# GPHR (Golgi pH regulator), Drosophila melanogaster

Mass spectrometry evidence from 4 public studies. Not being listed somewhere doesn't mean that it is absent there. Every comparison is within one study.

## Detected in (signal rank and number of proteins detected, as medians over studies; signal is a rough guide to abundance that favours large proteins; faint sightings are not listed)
- larva; #2900 of 5000 (1 study)
- S2R+ cells; #2800 of 4200 (1 study)
- prepupa; #4300 of 6900 (1 study)
- testis; #3900 of 5700 (1 study)

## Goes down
- dissected guts of adult male Drosophila melanogaster | P. entomophila infection (16 h) vs uninfected | 1.5-fold (n=5)